## rps18 – Small ribosomal subunit protein bS18c in Phaeodactylum tricornutum [A0T0D4]

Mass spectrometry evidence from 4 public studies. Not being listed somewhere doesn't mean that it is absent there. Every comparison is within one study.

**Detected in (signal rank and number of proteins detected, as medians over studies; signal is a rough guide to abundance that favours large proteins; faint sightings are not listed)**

- cultured cells | #620 of 3100 (4 studies, 200 to 1400)
- cultured cells (Phaeodactylum tricornutum with Rhodophyticola sp.) | #1300 of 4600 (1 study)
- cultured cells (Phaeodactylum tricornutum with Marinobacter sp.) | #1300 of 4300 (1 study)